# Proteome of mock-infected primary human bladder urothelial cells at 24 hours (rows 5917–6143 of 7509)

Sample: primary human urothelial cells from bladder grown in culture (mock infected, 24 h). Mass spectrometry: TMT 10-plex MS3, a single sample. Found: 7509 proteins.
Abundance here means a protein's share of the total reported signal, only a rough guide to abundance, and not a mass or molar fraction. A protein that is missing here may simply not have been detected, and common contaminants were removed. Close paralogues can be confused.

• LENG1, Leukocyte receptor cluster member 1 [Q96BZ8]; 24 ppm
• CCND2, G1/S-specific cyclin-D2 [P30279]; 24 ppm
• TUT1, Speckle targeted PIP5K1A-regulated poly(A) polymerase [F5H0R1]; 24 ppm
• PEX11A, Peroxisomal membrane protein 11A [O75192]; 24 ppm
• YIPF6, Protein YIPF6 [Q96EC8]; 24 ppm
• CBLC, E3 ubiquitin-protein ligase CBL-C [Q9ULV8]; 24 ppm
• TMEM259, Membralin [Q4ZIN3]; 24 ppm
• PKD2, Polycystin-2 [Q13563]; 24 ppm
• GRAMD2B, GRAM domain-containing protein 2B [Q96HH9]; 24 ppm
• NMRK1, Nicotinamide riboside kinase 1 [Q9NWW6]; 24 ppm
• SH3TC1, SH3 domain and tetratricopeptide repeat-containing protein 1 [Q8TE82]; 24 ppm
• CHD7, Chromodomain-helicase-DNA-binding protein 7 [Q9P2D1]; 24 ppm
• FCHSD2, F-BAR and double SH3 domains protein 2 [E9PG19]; 24 ppm
• PKIA, cAMP-dependent protein kinase inhibitor alpha [P61925]; 24 ppm
• HPS5, BLOC-2 complex member HPS5 [Q9UPZ3]; 24 ppm
• SOAT1, Sterol O-acyltransferase 1 [P35610]; 24 ppm
• ABCB10, ATP-binding cassette sub-family B member 10, mitochondrial [Q9NRK6]; 24 ppm
• MRPL33, Large ribosomal subunit protein bL33m [O75394]; 24 ppm
• CD274, Programmed cell death 1 ligand 1 [Q9NZQ7]; 24 ppm
• CHCHD6, MICOS complex subunit MIC25 [J3QTA6]; 24 ppm
• SPDL1, Protein Spindly [Q96EA4]; 24 ppm
• HYCC1, Hyccin [Q9BYI3]; 24 ppm
• MATK, Megakaryocyte-associated tyrosine-protein kinase [P42679]; 24 ppm
• INTS2, Integrator complex subunit 2 [Q9H0H0]; 24 ppm
• TGFB1, Transforming growth factor beta-1 proprotein [P01137]; 24 ppm
• ABRAXAS1, BRCA1-A complex subunit Abraxas 1 [Q6UWZ7]; 24 ppm
• TADA2B, Transcriptional adapter 2-beta [Q86TJ2]; 24 ppm
• MRM2, rRNA methyltransferase 2, mitochondrial [Q9UI43]; 24 ppm
• MRPL20, Large ribosomal subunit protein bL20m [Q9BYC9]; 24 ppm
• SDK2, Protein sidekick-2 [Q58EX2]; 24 ppm
• SLC16A7, Monocarboxylate transporter 2 [O60669]; 24 ppm
• MAP4K2, Mitogen-activated protein kinase kinase kinase kinase 2 [Q12851]; 24 ppm
• NAF1, H/ACA ribonucleoprotein complex non-core subunit NAF1 [Q96HR8]; 24 ppm
• RNF149, E3 ubiquitin-protein ligase RNF149 [Q8NC42]; 24 ppm
• LRP10, Low-density lipoprotein receptor-related protein 10 [Q7Z4F1]; 24 ppm
• INS, Insulin [P01308]; 24 ppm
• RHOT1, Mitochondrial Rho GTPase 1 [Q8IXI2]; 24 ppm
• ATP10D, Phospholipid-transporting ATPase VD [Q9P241]; 24 ppm
• CYP3A5, Cytochrome P450 3A5 [P20815]; 24 ppm
• SARAF, Store-operated calcium entry-associated regulatory factor [Q96BY9]; 24 ppm
• TRMT112, Multifunctional methyltransferase subunit TRM112-like protein [Q9UI30]; 24 ppm
• AGGF1, Angiogenic factor with G patch and FHA domains 1 [Q8N302]; 24 ppm
• WWP2, NEDD4-like E3 ubiquitin-protein ligase WWP2 [O00308]; 24 ppm
• HDAC6, Histone deacetylase 6 [B4DZH6]; 24 ppm
• FCSK, L-fucose kinase [Q8N0W3]; 24 ppm
• CRTC2, CREB-regulated transcription coactivator 2 [Q53ET0]; 24 ppm
• TBC1D13, TBC1 domain family member 13 [Q9NVG8]; 24 ppm
• FGD3, FYVE, RhoGEF and PH domain-containing protein 3 [Q5JSP0]; 24 ppm
• ICE1, Little elongation complex subunit 1 [Q9Y2F5]; 24 ppm
• PLEKHG1, Pleckstrin homology domain-containing family G member 1 [Q9ULL1]; 24 ppm
• CALB1, Calbindin [P05937]; 24 ppm
• ACTR8, Actin-related protein 8 [Q9H981]; 24 ppm
• TXN2, Thioredoxin, mitochondrial [Q99757]; 24 ppm
• DNASE2, Deoxyribonuclease-2-alpha [O00115]; 24 ppm
• IFT56, Intraflagellar transport protein 56 [A0AVF1]; 24 ppm
• IMPACT, Protein IMPACT [Q9P2X3]; 24 ppm
• ZFYVE27, Protrudin [Q5T4F4]; 24 ppm
• PAN2, PAN2-PAN3 deadenylation complex catalytic subunit PAN2 [Q504Q3]; 24 ppm
• SORBS3, Vinexin [O60504]; 24 ppm
• EZH1, Histone-lysine N-methyltransferase EZH1 [Q92800]; 24 ppm
• PIP5K1C, Phosphatidylinositol 4-phosphate 5-kinase type-1 gamma [O60331]; 24 ppm
• NKAP, NF-kappa-B-activating protein [Q8N5F7]; 24 ppm
• VKORC1L1, Vitamin K epoxide reductase complex subunit 1-like protein 1 [Q8N0U8]; 24 ppm
• CRY1, Cryptochrome-1 [Q16526]; 24 ppm
• CDKN2A, Cyclin-dependent kinase inhibitor 2A [P42771]; 24 ppm
• GPRASP2, G-protein coupled receptor-associated sorting protein 2 [Q96D09]; 24 ppm
• TASP1, Threonine aspartase 1 [Q9H6P5]; 24 ppm
• ARAP3, Arf-GAP with Rho-GAP domain, ANK repeat and PH domain-containing protein 3 [Q8WWN8]; 24 ppm
• BRI3BP, BRI3-binding protein [Q8WY22]; 24 ppm
• ADGRF1, Adhesion G-protein coupled receptor F1 [Q5T601]; 24 ppm
• ECSIT, Evolutionarily conserved signaling intermediate in Toll pathway, mitochondrial [Q9BQ95]; 24 ppm
• PTPN3, Tyrosine-protein phosphatase non-receptor type 3 [P26045]; 24 ppm
• NDUFA11, NADH dehydrogenase [ubiquinone] 1 alpha subcomplex subunit 11 [Q86Y39]; 24 ppm
• C1D, Nuclear nucleic acid-binding protein C1D [J3KPZ4]; 24 ppm
• ESPN, Espin [B1AK53]; 24 ppm
• NLRX1, NLR family member X1 [Q86UT6]; 24 ppm
• EXTL2, Exostosin-like 2 [Q9UBQ6]; 23 ppm
• CBLL1, E3 ubiquitin-protein ligase Hakai [Q75N03]; 23 ppm
• RABIF, Guanine nucleotide exchange factor MSS4 [P47224]; 23 ppm
• GRAMD4, GRAM domain-containing protein 4 [Q6IC98]; 23 ppm
• C18orf21, UPF0711 protein C18orf21 [Q32NC0]; 23 ppm
• ZBTB7A, Zinc finger and BTB domain-containing protein 7A [O95365]; 23 ppm
• FIG4, Polyphosphoinositide phosphatase [Q92562]; 23 ppm
• IRF5, Interferon regulatory factor 5 [Q13568]; 23 ppm
• CNOT8, CCR4-NOT transcription complex subunit 8 [Q9UFF9]; 23 ppm
• ABHD17B, Alpha/beta hydrolase domain-containing protein 17B [Q5VST6]; 23 ppm
• SYNJ2BP, Synaptojanin-2-binding protein [P57105]; 23 ppm
• CENPV, Centromere protein V [Q7Z7K6]; 23 ppm
• LRRK2, Leucine-rich repeat serine/threonine-protein kinase 2 [Q5S007]; 23 ppm
• MRPL42, 39S ribosomal protein L42, mitochondrial [S4R2Z7]; 23 ppm
• FAM168B, Myelin-associated neurite-outgrowth inhibitor [A1KXE4]; 23 ppm
• PLA2G12A, Group XIIA secretory phospholipase A2 [Q9BZM1]; 23 ppm
• LARP1B, La-related protein 1B [Q659C4]; 23 ppm
• SLC67A1, Solute carrier family 67 member A1 [Q96BI1]; 23 ppm
• MRPL10, Large ribosomal subunit protein uL10m [Q7Z7H8]; 23 ppm
• SFXN4, Sideroflexin-4 [Q6P4A7]; 23 ppm
• HCCS, Holocytochrome c-type synthase [P53701]; 23 ppm
• ERLEC1, Endoplasmic reticulum lectin 1 [Q96DZ1]; 23 ppm
• NOC4L, Nucleolar complex protein 4 homolog [Q9BVI4]; 23 ppm
• TSR2, Pre-rRNA-processing protein TSR2 homolog [Q969E8]; 23 ppm
• PRKAA2, 5'-AMP-activated protein kinase catalytic subunit alpha-2 [P54646]; 23 ppm
• LMF2, Lipase maturation factor 2 [Q9BU23]; 23 ppm
• SORBS1, Sorbin and SH3 domain-containing protein 1 [Q9BX66]; 23 ppm
• OGDHL, 2-oxoglutarate dehydrogenase-like, mitochondrial [Q9ULD0]; 23 ppm
• FHIP1A, FHF complex subunit HOOK-interacting protein 1A [Q05DH4]; 23 ppm
• MIS12, Protein MIS12 homolog [Q9H081]; 23 ppm
• AMOTL1, Angiomotin-like protein 1 [Q8IY63]; 23 ppm
• AP3M2, AP-3 complex subunit mu-2 [P53677]; 23 ppm
• DYM, Dymeclin [Q7RTS9]; 23 ppm
• KLHL11, Kelch-like protein 11 [Q9NVR0]; 23 ppm
• POM121C, Nuclear envelope pore membrane protein POM 121C [A8CG34]; 23 ppm
• ATAD5, ATPase family AAA domain-containing protein 5 [Q96QE3]; 23 ppm
• MTHFSD, Methenyltetrahydrofolate synthase domain-containing protein [Q2M296]; 23 ppm
• PPP1R14C, Protein phosphatase 1 regulatory subunit 14C [Q8TAE6]; 23 ppm
• RHOD, Rho-related GTP-binding protein RhoD [O00212]; 23 ppm
• TECPR1, Tectonin beta-propeller repeat-containing protein 1 [Q7Z6L1]; 23 ppm
• CWC25, Pre-mRNA-splicing factor CWC25 homolog [Q9NXE8]; 23 ppm
• LIMD2, LIM domain-containing protein 2 [Q9BT23]; 23 ppm
• RPL26L1, Ribosomal protein uL24-like [Q9UNX3]; 23 ppm
• SLX4IP, Protein SLX4IP [Q5VYV7]; 23 ppm
• MTNAP1, Mitochondrial nucleoid-associated protein 1 [Q9BSJ5]; 23 ppm
• MRGBP, MRG/MORF4L-binding protein [Q9NV56]; 23 ppm
• TMEM248, Transmembrane protein 248 [Q9NWD8]; 23 ppm
• MTERF3, Transcription termination factor 3, mitochondrial [Q96E29]; 23 ppm
• ABTB3, Ankyrin repeat- and BTB/POZ domain-containing protein 3 [A6QL63]; 23 ppm
• C12orf43, Protein CUSTOS [F5H7W8]; 23 ppm
• ANKMY2, Ankyrin repeat and MYND domain-containing protein 2 [Q8IV38]; 23 ppm
• DCK, Deoxycytidine kinase [D6RFG8]; 23 ppm
• CNN1, Calponin-1 [P51911]; 23 ppm
• PPP1R11, E3 ubiquitin-protein ligase PPP1R11 [O60927]; 23 ppm
• GALC, Galactocerebrosidase [P54803]; 23 ppm
• PVR, Poliovirus receptor [P15151]; 23 ppm
• UBAC2, Ubiquitin-associated domain-containing protein 2 [Q8NBM4]; 23 ppm
• TYRO3, Tyrosine-protein kinase receptor TYRO3 [Q06418]; 23 ppm
• ADAMTSL4, ADAMTS-like protein 4 [Q6UY14]; 23 ppm
• FGD1, FYVE, RhoGEF and PH domain-containing protein 1 [P98174]; 23 ppm
• NECAP1, Adaptin ear-binding coat-associated protein 1 [Q8NC96]; 23 ppm
• TMEM168, Transmembrane protein 168 [Q9H0V1]; 23 ppm
• NGLY1, Peptide-N(4)-(N-acetyl-beta-glucosaminyl)asparagine amidase [Q96IV0]; 23 ppm
• CRACD, Capping protein-inhibiting regulator of actin dynamics [Q6ZU35]; 23 ppm
• PPTC7, Protein phosphatase PTC7 homolog [Q8NI37]; 23 ppm
• MIB2, E3 ubiquitin-protein ligase MIB2 [Q96AX9]; 23 ppm
• GRB7, Growth factor receptor-bound protein 7 [Q14451]; 23 ppm
• FZR1, Fizzy-related protein homolog [Q9UM11]; 23 ppm
• DPYD, Dihydropyrimidine dehydrogenase [NADP(+)] [Q12882]; 23 ppm
• DCUN1D4, DCN1-like protein 4 [Q92564]; 23 ppm
• BNIP3, BCL2/adenovirus E1B 19 kDa protein-interacting protein 3 [Q12983]; 23 ppm
• SEC61B, Protein transport protein Sec61 subunit beta [P60468]; 23 ppm
• MFSD4B, Sodium-dependent glucose transporter 1 [Q5TF39]; 23 ppm
• GPX3, Glutathione peroxidase 3 [P22352]; 23 ppm
• LSM8, U6 snRNA-associated Sm-like protein LSm8 [O95777]; 23 ppm
• C2orf69, Mitochondrial protein C2orf69 [Q8N8R5]; 23 ppm
• MTERF4, Transcription termination factor 4, mitochondrial [Q7Z6M4]; 23 ppm
• CEP78, Centrosomal protein of 78 kDa [Q5JTW2]; 23 ppm
• NDRG2, Protein NDRG2 [Q9UN36]; 23 ppm
• ZFP64, Zinc finger protein 64 [Q9NTW7]; 23 ppm
• KBTBD11, Kelch repeat and BTB domain-containing protein 11 [O94819]; 23 ppm
• ARID4A, AT-rich interactive domain-containing protein 4A [P29374]; 23 ppm
• CST3, Cystatin-C [P01034]; 23 ppm
• CSNK1E, Casein kinase I isoform epsilon [P49674]; 23 ppm
• GDAP1, Ganglioside-induced differentiation-associated protein 1 [Q8TB36]; 23 ppm
• CREG1, Protein CREG1 [O75629]; 23 ppm
• SHROOM1, Protein Shroom1 [Q2M3G4]; 23 ppm
• N4BP2, NEDD4-binding protein 2 [Q86UW6]; 22 ppm
• NFKBIL1, NF-kappa-B inhibitor-like protein 1 [Q9UBC1]; 22 ppm
• BRCA2, Breast cancer type 2 susceptibility protein [P51587]; 22 ppm
• PTPRG, Receptor-type tyrosine-protein phosphatase gamma [P23470]; 22 ppm
• NUS1, Dehydrodolichyl diphosphate synthase complex subunit NUS1 [Q96E22]; 22 ppm
• METTL18, Histidine protein methyltransferase 1 homolog [O95568]; 22 ppm
• KCTD18, BTB/POZ domain-containing protein KCTD18 [Q6PI47]; 22 ppm
• RCCD1, RCC1 domain-containing protein 1 [A6NED2]; 22 ppm
• TIMM23B, Mitochondrial import inner membrane translocase subunit Tim23B [Q5SRD1]; 22 ppm
• FAM110C, Protein FAM110C [Q1W6H9]; 22 ppm
• RPP25L, Ribonuclease P protein subunit p25-like protein [Q8N5L8]; 22 ppm
• BMPR2, Bone morphogenetic protein receptor type-2 [Q13873]; 22 ppm
• IPO13, Importin-13 [O94829]; 22 ppm
• TMEM245, Transmembrane protein 245 [Q9H330]; 22 ppm
• ERCC4, DNA repair endonuclease XPF [Q92889]; 22 ppm
• ULK3, Serine/threonine-protein kinase ULK3 [Q6PHR2]; 22 ppm
• UGCG, Ceramide glucosyltransferase [Q16739]; 22 ppm
• MEAF6, Chromatin modification-related protein MEAF6 [Q9HAF1]; 22 ppm
• STARD4, StAR-related lipid transfer protein 4 [Q96DR4]; 22 ppm
• TYW1, S-adenosyl-L-methionine-dependent tRNA 4-demethylwyosine synthase TYW1 [Q9NV66]; 22 ppm
• PIP4P1, Type 1 phosphatidylinositol 4,5-bisphosphate 4-phosphatase [Q86T03]; 22 ppm
• DPH1, 2-(3-amino-3-carboxypropyl)histidine synthase subunit 1 [Q9BZG8]; 22 ppm
• ABT1, Activator of basal transcription 1 [Q9ULW3]; 22 ppm
• BOLA3, BolA-like protein 3 [Q53S33]; 22 ppm
• NOL12, Nucleolar protein 12 [Q9UGY1]; 22 ppm
• PPP1R3D, Protein phosphatase 1 regulatory subunit 3D [O95685]; 22 ppm
• GNB4, Guanine nucleotide-binding protein subunit beta-4 [Q9HAV0]; 22 ppm
• DR1, Protein Dr1 [Q01658]; 22 ppm
• CRADD, Death domain-containing protein CRADD [P78560]; 22 ppm
• RIC8B, Synembryn-B [B7WPL0]; 22 ppm
• B4GALT4, Beta-1,4-galactosyltransferase 4 [O60513]; 22 ppm
• OSMR, Oncostatin-M-specific receptor subunit beta [Q99650]; 22 ppm
• TNRC18, Trinucleotide repeat-containing gene 18 protein [H9KVB4]; 22 ppm
• RPS6KC1, Ribosomal protein S6 kinase delta-1 [Q96S38]; 22 ppm
• BLOC1S2, Biogenesis of lysosome-related organelles complex 1 subunit 2 [Q6QNY1]; 22 ppm
• SPC25, Kinetochore protein Spc25 [Q9HBM1]; 22 ppm
• SH3BGRL2, SH3 domain-binding glutamic acid-rich-like protein 2 [Q9UJC5]; 22 ppm
• MAN1A2, Mannosyl-oligosaccharide 1,2-alpha-mannosidase IB [O60476]; 22 ppm
• STK16, Serine/threonine-protein kinase 16 [O75716]; 22 ppm
• TSEN34, tRNA-splicing endonuclease subunit Sen34 [Q9BSV6]; 22 ppm
• BMAL1, Basic helix-loop-helix ARNT-like protein 1 [O00327]; 22 ppm
• ELL2, RNA polymerase II elongation factor ELL2 [O00472]; 22 ppm
• RAD54B, DNA repair and recombination protein RAD54B [Q9Y620]; 22 ppm
• NADK, NAD kinase [O95544]; 22 ppm
• PHYHD1, Phytanoyl-CoA dioxygenase domain-containing protein 1 [Q5SRE7]; 22 ppm
• SNRPE, Small nuclear ribonucleoprotein E [P62304]; 22 ppm
• PADI1, Protein-arginine deiminase type-1 [Q9ULC6]; 22 ppm
• PLEKHF1, Pleckstrin homology domain-containing family F member 1 [Q96S99]; 22 ppm
• TMEM62, Transmembrane protein 62 [Q0P6H9]; 22 ppm
• CCDC97, Coiled-coil domain-containing protein 97 [Q96F63]; 22 ppm
• PIN4, Peptidyl-prolyl cis-trans isomerase NIMA-interacting 4 [Q9Y237]; 22 ppm
• ARHGEF6, Rho guanine nucleotide exchange factor 6 [Q15052]; 22 ppm
• GCSH, Glycine cleavage system H protein, mitochondrial [P23434]; 22 ppm
• CMSS1, Protein CMSS1 [Q9BQ75]; 22 ppm
• UBE2S, Ubiquitin-conjugating enzyme E2 S [Q16763]; 22 ppm
• TTC7B, Tetratricopeptide repeat protein 7B [Q86TV6]; 22 ppm
• MLLT6, Protein AF-17 [P55198]; 22 ppm
• PTGS2, Prostaglandin G/H synthase 2 [P35354]; 22 ppm
• CLK3, Dual specificity protein kinase CLK3 [P49761]; 22 ppm
• ZNF703, Zinc finger protein 703 [Q9H7S9]; 22 ppm
• NAV3, Neuron navigator 3 [Q8IVL0]; 22 ppm
• EPHB4, Ephrin type-B receptor 4 [P54760]; 22 ppm
• LNX2, Ligand of Numb protein X 2 [Q8N448]; 22 ppm
• CD276, CD276 antigen [Q5ZPR3]; 22 ppm